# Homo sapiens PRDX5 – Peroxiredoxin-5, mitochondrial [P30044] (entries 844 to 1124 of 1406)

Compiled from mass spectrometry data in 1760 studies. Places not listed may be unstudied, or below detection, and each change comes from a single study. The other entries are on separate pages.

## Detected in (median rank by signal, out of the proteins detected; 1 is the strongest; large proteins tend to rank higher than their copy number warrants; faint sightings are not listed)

* 1BR3-hTERT cells  #1200 of 7400 (1 study)
* UPMD2 cells  #770 of 3200 (1 study)
* PEER cells  #790 of 3400 (1 study)
* saliva (microbial community with Homo sapiens)  #460 of 1100 (1 study)
* terminal ileum  #530 of 1500 (1 study)
* macrophages  #820 of 3600 (2 studies, 280 to 1400)
* lymphoblastoid cells  #820 of 3600 (2 studies, 550 to 1100)
* chorionic villus  #360 of 680 (1 study)
* HFE145 cells  #670 of 2400 (1 study)
* pancreatic stroma  #620 of 2000 (1 study)
* PL-21 cells  #1100 of 5700 (1 study)
* cortex-derived Silk-Ovarioids  #340 of 580 (1 study)
* vagina (microbial community with Homo sapiens)  #320 of 520 (1 study)
* red blood cells  #400 of 800 (4 studies, 280 to 480)
* lateral ganglionic eminence  #400 of 770 (1 study)
* Expi293F cells  #830 of 3400 (1 study)
* appendix  #640 of 2000 (1 study)
* metastatic tumor  #650 of 2100 (1 study)
* uterosacral ligament  #420 of 870 (1 study)
* Ishikawa cells  #1000 of 5400 (2 studies, 490 to 1600)
* tumor pericytes  #1100 of 5600 (1 study)
* MDA-MB-231-LM2 cells  #1100 of 5600 (1 study)
* HPB-ALL cells  #820 of 3200 (1 study)
* KARPAS-45 cells  #840 of 3400 (1 study)
* ALL-SIL cells  #840 of 3300 (1 study)
* MOLT-16 cells  #840 of 3400 (1 study)
* D283 Med cells  #1400 of 9600 (1 study)
* cancer cell lines  #1200 of 6900 (2 studies, 270 to 2200)
* HSMM-C3 cells  #950 of 4100 (1 study)
* MUTZ-3 cells  #960 of 4200 (1 study)
* intervertebral disc (Homo sapiens with Mycobacterium tuberculosis)  #560 of 1400 (1 study)
* CCRF-CEM cells  #900 of 3600 (1 study)
* OECM-1 cells  #1200 of 6700 (1 study)
* intervertebral disc  #570 of 1400 (1 study)
* WPMY-1 cells  #840 of 3100 (1 study)
* wound fluid  #420 of 750 (1 study)
* cartilage  #390 of 620 (1 study)
* differentiated neural progenitor cells  #1200 of 5900 (1 study)
* breast cell lines  #760 of 2300 (1 study)
* skin dermal-epidermal junction  #470 of 920 (1 study)
* giant cell tumor of bone cells  #1300 of 7000 (1 study)
* NP/inner annulus fibrosus  #500 of 990 (1 study)
* SiHa cells  #600 of 1400 (1 study)
* blood  #740 of 2200 (2 studies, 500 to 990)
* HEK293T cells (Homo sapiens with Human immunodeficiency virus 1)  #460 of 800 (1 study)
* RMG-1 cells  #830 of 2500 (1 study)
* SF188 cells  #880 of 2800 (1 study)
* U1 cells (Homo sapiens with Human immunodeficiency virus 1)  #1300 of 6400 (1 study)
* urine  #780 of 2100 (6 studies, 510 to 1100)
* SW480 and SW620 cells  #1000 of 3700 (1 study)
* arterial media  #450 of 670 (1 study)
* HEK293T cells (Homo sapiens with Severe acute respiratory syndrome coronavirus 2)  #1300 of 5200 (1 study)
* intermediate monocytes  #1100 of 4100 (1 study)
* LN-18 cells  #840 of 2300 (1 study)
* stem cell-derived cerebral organoids  #1300 of 5600 (1 study)
* SW1710 cells  #900 of 2500 (1 study)
* SGBS preadipocytes  #920 of 2600 (1 study)
* chorionic villi  #610 of 1100 (2 studies, 470 to 750)
* amniotic fluid cells  #760 of 1800 (3 studies, 160 to 1100)
* SEM cells  #1600 of 8100 (1 study)
* TEX cells  #1500 of 6800 (1 study)
* HEK293T cells (Homo sapiens with Human immunodeficiency virus 2)  #530 of 820 (1 study)
* C-33 A cells  #690 of 1400 (1 study)
* LM2 cells  #1600 of 7400 (1 study)
* NCM460 cells  #700 of 1300 (1 study)
* B-ALL cells  #820 of 1800 (1 study)
* small intestine epithelium  #580 of 890 (1 study)
* ovarian clear cell carcinoma cells  #1500 of 6100 (1 study)
* C1R cells  #940 of 2200 (1 study)
* osteoblasts  #1800 of 7100 (1 study)
* dental plaque (microbial community with Homo sapiens)  #1100 of 2500 (1 study)
* thoracic aorta  #1800 of 6800 (1 study)
* aqueous humor  #860 of 1500 (2 studies, 610 to 1100)
* KBM-7 cells  #2100 of 7500 (1 study)
* osteosarcoma cells  #2000 of 7100 (1 study)
* NALM-6 cells  #2200 of 8100 (1 study)
* NBL-S cells  #1600 of 3900 (1 study)
* glioblastoma stem cells  #1400 of 2900 (2 studies, 1300 to 1500)
* HCCLM3 cells  #2000 of 5800 (1 study)
* MDA-MB-435 cells  #1200 of 2000 (1 study)
* GSC456 glioblastoma stem cells  #2300 of 7000 (1 study)
* NLF cells  #1700 of 3600 (1 study)
* 3D bone model  #1600 of 3300 (1 study)
* perirhinal cortex  #2000 of 4900 (1 study)
* NCI-H929 cells  #2800 of 8500 (1 study)
* K029A cells  #2600 of 6600 (1 study)
* HLE-B3 cells  #2300 of 4600 (1 study)
* entorhinal cortex  #2600 of 4800 (1 study)
* CA1 region of hippocampus  #2700 of 5300 (1 study)
* JJN-3 cells  #3500 of 8400 (1 study)
* iPSC-derived cardioids  #2700 of 4600 (1 study)
* pleura  #3000 of 5500 (1 study)
* embryoid bodies  #3400 of 7200 (1 study)
* KM12L4a cells  #3300 of 5600 (1 study)
* Flp-In T-REx 293 cells  #5500 of 8300 (1 study)

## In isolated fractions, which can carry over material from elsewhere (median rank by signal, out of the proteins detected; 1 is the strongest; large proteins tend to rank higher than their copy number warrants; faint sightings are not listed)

* U2OS cells, mitochondrial membranes  #18 of 3600 (1 study)
* U2OS cells, mitochondria-enriched membranes  #50 of 3900 (1 study)
* angular gyrus, Sarkosyl-soluble fraction  #74 of 4000 (1 study)
* K562 cells, mitochondria  #67 of 3100 (1 study)
* engineered vascular tissue, soluble extract  #150 of 8100 (1 study)
* MCF7 cells, nucleus  #52 of 980 (1 study)
* seminal plasma, extracellular vesicles  #91 of 2200 (1 study)
* frontal cortex, aggregate-depleted supernatant  #79 of 1500 (1 study)
* fibroblasts, mitochondria-enriched membranes  #120 of 3100 (1 study)
* substantia nigra, synaptosomes  #68 of 1100 (1 study)
* foreskin fibroblasts, cytoplasm  #170 of 5900 (1 study)
* HEK293T cells, mitochondria  #120 of 2800 (3 studies, 68 to 170)
* HEK293 cells, mitochondria  #130 of 2900 (7 studies, 70 to 480)
* podocytes, integrin adhesion complexes  #40 of 280 (1 study)
* hippocampus, lysis buffer extract  #160 of 4300 (1 study)
* LS1034 cells, culture medium  #190 of 5700 (1 study)
* engineered vascular tissue, ECM-enriched extract (guanidine)  #230 of 7800 (1 study)
* brain, sarkosyl-insoluble fraction  #130 of 2500 (1 study)
* MCF10A cells, extracellular vesicles  #100 of 1300 (2 studies, 95 to 110)
* MCF7 cells, cytosol  #84 of 810 (1 study)
* HD-MB03 cells, nucleus  #140 of 2200 (1 study)
* K562 cells, mitochondria soluble fraction  #140 of 2200 (1 study)
* SH-SY5Y cells, mitochondria  #160 of 3000 (1 study)
* activated naive B cells, membranes  #52 of 290 (1 study)
* activated naive B cells, organelles  #67 of 470 (1 study)
* retina, lysis buffer extract  #210 of 4400 (1 study)
* HBEC34-KT cells, culture medium  #120 of 1400 (1 study)
* cerebral organoids, extracellular vesicles  #110 of 1300 (1 study)
* MDA-MB-231 cells, cytosol  #210 of 4200 (1 study)
* bronchial epithelial cells, mucus  #210 of 4000 (1 study)
* THP-1 cells, culture medium  #150 of 2000 (1 study)
* brain, total lysate  #110 of 1100 (1 study)
* neutrophils, cytosol  #110 of 980 (2 studies, 94 to 130)
* retina, RIPA buffer extract  #250 of 4600 (1 study)
* iPSC-derived astrocytes, culture medium  #210 of 3100 (1 study)
* 16HBE14o- cells, microvesicles  #230 of 3800 (1 study)
* virions (Human betaherpesvirus 5 with Homo sapiens)  #200 of 2800 (1 study)
* nasal epithelial cells, mucus  #250 of 4000 (1 study)
* lung, soluble fraction  #190 of 2300 (1 study)
* salivary pellicle, 3-min pellicle  #87 of 470 (1 study)
* vascular smooth muscle cells, extracellular vesicles  #250 of 3900 (1 study)
* liver, S9 fraction  #120 of 850 (1 study)
* cancer-associated myofibroblasts, culture medium  #130 of 1000 (1 study)
* fetal cortex cerebroids, cellular CHAPS-soluble fraction  #220 of 2700 (1 study)
* MOLM-14 cells, extracellular vesicles  #230 of 2800 (1 study)
* DOK cells, migrasomes  #210 of 2300 (1 study)
* HAP1 cells, mitochondria  #230 of 2700 (1 study)
* substantia nigra, neuromelanin granules  #180 of 1800 (1 study)
* fibroblasts, mitochondria  #210 of 2300 (1 study)
* cerebral cortex, synaptoneurosomes  #320 of 5400 (1 study)
* SiHa cells, cytoplasm  #200 of 2200 (1 study)
* iPSC-derived astrocytes, extracellular vesicles  #270 of 3600 (1 study)
* HCT116 cells, cytoplasm  #250 of 3000 (2 studies, 150 to 350)
* MCF7 cells, membrane and organelle fraction  #200 of 1800 (1 study)
* salivary pellicle, pellicle  #98 of 450 (1 study)
* wound fluid, peptide fraction (<30 kDa filtrate)  #140 of 840 (1 study)
* IMR-90 cells, soluble fraction  #390 of 7100 (1 study)
* BxPC-3 cells, culture medium  #240 of 2600 (1 study)
* iPSC-derived motor neurons, synaptosomes  #280 of 3300 (1 study)
* HCA2 fibroblasts, cytosol  #84 of 300 (1 study)
* 16HBE14o- cells, extracellular vesicles  #140 of 830 (1 study)
* frontal cortex, sarkosyl-insoluble fraction  #190 of 1400 (2 studies, 170 to 200)
* N/TERT keratinocytes, cell surface  #270 of 2800 (1 study)
* urine, extracellular vesicles  #240 of 2200 (4 studies, 180 to 350)
* BJ fibroblasts, protein aggregates  #200 of 1500 (1 study)
* fetal cortex cerebroids, soluble ECM fraction  #270 of 2800 (1 study)
* brain microvascular endothelial cells, culture medium  #210 of 1700 (1 study)
* blood plasma, extracellular vesicles  #240 of 2100 (2 studies, 120 to 360)
* HCT116 cells, nucleus  #340 of 4100 (2 studies, 230 to 450)
* cerebral cortex, synaptosomes  #160 of 840 (1 study)
* U2OS cells, mitochondria  #250 of 2100 (1 study)
* HEK293F cells, microsomes  #330 of 3500 (1 study)
* induced pluripotent stem cells, mitochondria-enriched membranes  #320 of 3300 (1 study)
* HCT116 cells, mitochondria  #240 of 1900 (2 studies, 230 to 250)
* saliva, extracellular vesicles  #140 of 660 (1 study)
* HEK293 cells, soluble fraction  #370 of 4300 (1 study)
* HepG2 cells, mitochondria  #230 of 1700 (1 study)
* iPSC-derived astrocytes, extracellular vesicles (Homo sapiens with JC polyomavirus)  #340 of 3600 (1 study)
* pancreatic cancer cell lines, cell surface  #340 of 3600 (1 study)
* lung cancer cell lines, culture medium  #380 of 4100 (1 study)
* LoVo cells, culture medium  #270 of 2100 (1 study)
* 16HBE14o- cells, microvesicles (Homo sapiens with Mycobacteroides abscessus)  #400 of 4500 (1 study)
* white matter, extracellular vesicles  #350 of 3500 (1 study)
* COLO 205 cells, culture medium  #280 of 2200 (1 study)
* fibroblasts, cytosol  #460 of 6100 (1 study)
* HCC4011 cells, culture medium  #180 of 850 (1 study)
* activated naive B cells, cytoplasm  #140 of 560 (1 study)
* kidney tubulointerstitium, cellular fraction  #270 of 2000 (1 study)
* adipocytes, culture medium  #240 of 1600 (1 study)
* neuroblastoma tumoroids, culture medium  #220 of 1200 (1 study)
* glomerulus, cellular fraction  #300 of 2300 (1 study)
* iPSC-derived cortical neurons, insoluble fraction  #360 of 3200 (1 study)
* fibroblasts, cytosol (Homo sapiens with Murine respirovirus)  #500 of 5900 (1 study)
* HepaRG cells, culture medium  #170 of 640 (1 study)
* brain, extracellular matrix  #230 of 1200 (1 study)
* spinal cord, synaptoneurosomes  #490 of 5500 (1 study)
* primary hepatocytes, culture medium  #200 of 870 (1 study)
* amniotic fluid, extracellular vesicles  #400 of 3400 (3 studies, 260 to 540)
* Caco-2 cells, culture medium  #320 of 2100 (2 studies, 160 to 470)
* metastatic melanoma tissue, extracellular vesicles  #540 of 6000 (1 study)
* DiFi cells, extracellular nanoparticles  #260 of 1300 (1 study)
* glioblastoma cells, mitochondria-associated membranes  #620 of 7500 (1 study)
* MIA PaCa-2 cells, soluble fraction  #320 of 2000 (1 study)
* pancreatic ductal adenocarcinoma cells, secretome  #410 of 3100 (1 study)
* HT-29 cells, culture medium  #340 of 2200 (1 study)
* stomach, ultrafiltrate below 10 kDa  #300 of 1700 (1 study)
* BEAS-2B cells, cytoplasm  #460 of 3800 (1 study)
* bronchoalveolar lavage fluid, depleted of abundant proteins  #260 of 1200 (2 studies, 200 to 330)
* LN-308 cells, culture medium  #250 of 1100 (1 study)
* retinal pigment epithelium, mitochondria-enriched fraction  #490 of 4100 (1 study)
* HNSCC cell lines, culture medium  #420 of 3000 (1 study)
* HCT116 cells, culture medium  #380 of 2400 (2 studies, 280 to 470)
* pancreatic cancer cell lines, culture medium  #420 of 2900 (2 studies, 360 to 480)
* HUVEC, culture medium  #440 of 3100 (1 study)
* prefrontal cortex, extracellular vesicles  #230 of 820 (1 study)
* KG-1a cells, SMA-resistant membranes  #410 of 2700 (1 study)
* NCCIT cells, membranes  #470 of 3400 (1 study)
* umbilical vein endothelial cells, mitochondria  #430 of 2900 (1 study)
* LAPC-4 cells, extracellular vesicles  #610 of 5600 (1 study)
* brain white matter, myelin  #550 of 4600 (1 study)
* MDA-MB-231 cells, extracellular vesicles  #370 of 2100 (2 studies, 310 to 440)
* skin, cellular extract  #320 of 1500 (1 study)
* substantia nigra pars compacta, neuromelanin granules  #280 of 1200 (1 study)
* blood plasma, depleted of abundant proteins  #420 of 2600 (4 studies, 70 to 820)
* hippocampus, extracellular vesicles  #240 of 870 (1 study)
* apoptotic bodies, extracellular vesicles  #390 of 2200 (1 study)
* C-33 A cells, cytoplasm  #400 of 2300 (1 study)
* T47D cells, mitochondria  #380 of 2100 (1 study)
* brain, extracellular vesicles  #410 of 2400 (2 studies, 330 to 500)
* frontal cortex, high-speed pellet  #280 of 1100 (1 study)
* PLB-985 cells, extracellular vesicles  #330 of 1500 (1 study)
* PLB-985 cells, extracellular vesicles (Homo sapiens with Aspergillus fumigatus)  #340 of 1500 (1 study)
* HaCaT cells, culture medium  #310 of 1300 (1 study)
* blood, depleted of abundant proteins  #280 of 1100 (1 study)
* angular gyrus, sarkosyl-insoluble fraction  #760 of 7500 (1 study)
* naive pluripotent stem cells, chromatin  #660 of 5600 (1 study)
* umbilical vein endothelial cells, mitochondria (Homo sapiens with Acinetobacter baumannii)  #450 of 2600 (1 study)
* MDS-L cells, nucleus  #440 of 2400 (1 study)
* aorta, whole extract  #400 of 2000 (1 study)
* C91/PL cells, virions (Homo sapiens with Human T-lymphotropic virus 1)  #410 of 2100 (1 study)
* colorectal cancer organoids, culture medium  #540 of 3700 (1 study)
* amniotic mesenchymal stem cells, culture medium  #280 of 970 (1 study)
* skeletal muscle, mitochondria-enriched fraction  #300 of 1100 (1 study)
* gastric mucus, mucus  #280 of 970 (1 study)
* ascites, extracellular vesicles  #350 of 1500 (1 study)
* HCT116 cells, membranes  #510 of 3100 (2 studies, 370 to 660)
* HCC4018 cells, culture medium  #360 of 1500 (1 study)
* HIPEC cells, extracellular vesicles  #440 of 2200 (1 study)
* NBL-S cells, plasma membrane  #650 of 4800 (1 study)
* PANC-1 cells, extracellular vesicles  #470 of 2500 (1 study)
* JEG-3 cells, extracellular vesicles  #380 of 1600 (1 study)
* liver, low-speed pellet  #570 of 3600 (1 study)
* colorectal cancer cell lines, culture medium  #610 of 4100 (1 study)
* brain microvessels, microvessels  #390 of 1600 (1 study)
* NGP cells, plasma membrane  #720 of 5500 (1 study)
* pancreatic cancer cell lines, nucleus  #520 of 2800 (1 study)
* LNCaP cells, extracellular vesicles  #610 of 3800 (1 study)
* hippocampus, RIPA buffer extract  #630 of 4200 (1 study)
* iPSC-derived cardiac fibroblast matrix, decellularized extracellular matrix  #760 of 5700 (1 study)
* U937 cells, culture medium  #470 of 2100 (1 study)
* breast cancer cell lines, culture medium  #390 of 1500 (1 study)
* PANC-1 cells, culture medium  #480 of 2200 (2 studies, 460 to 500)
* trophectoderm stem cells, nanovesicles  #470 of 2100 (1 study)
* Brodmann area 39 cortex, sarkosyl-insoluble fraction  #360 of 1200 (1 study)
* trophectoderm stem cells, extracellular vesicles  #490 of 2300 (1 study)
* cerebral cortex, sarkosyl-insoluble fraction  #440 of 1800 (1 study)
* U2OS cells, nucleus  #580 of 3100 (1 study)
* liver, RIPA-insoluble fraction  #410 of 1600 (1 study)
* liver, RIPA-soluble fraction  #510 of 2200 (1 study)
* MEG-01 cells, secretome  #520 of 2300 (1 study)
* BLaER1 cells, chromatin  #750 of 4800 (1 study)
* HEK293 cells, nucleoplasm  #660 of 3700 (2 studies, 390 to 930)
* MDA-MB-231 cells, membranes  #710 of 4300 (1 study)
* L363 cells, cell surface  #590 of 3000 (1 study)
* WI-26 fibroblasts, culture medium  #490 of 2000 (1 study)
* SW480 cells, culture medium  #670 of 3700 (2 studies, 450 to 890)
* HUVEC, extracellular matrix deposit  #460 of 1700 (1 study)
* platelets, secretome  #480 of 1900 (1 study)
* cancer-associated fibroblasts, culture medium  #710 of 4100 (1 study)
* myotubes, culture medium  #560 of 2500 (1 study)
* K562 cells, lysosomal insoluble fraction  #680 of 3600 (1 study)
* MDA-MB-468 cells, culture medium  #560 of 2400 (1 study)
* MCF-12F cells, mitochondria  #520 of 2100 (1 study)
* HIPEC cells, extracellular vesicles (Homo sapiens with Human betaherpesvirus 5)  #550 of 2300 (1 study)
* MDA-MB-231 cells, mitochondria  #530 of 2100 (1 study)
* keratinocytes, culture medium  #480 of 1600 (1 study)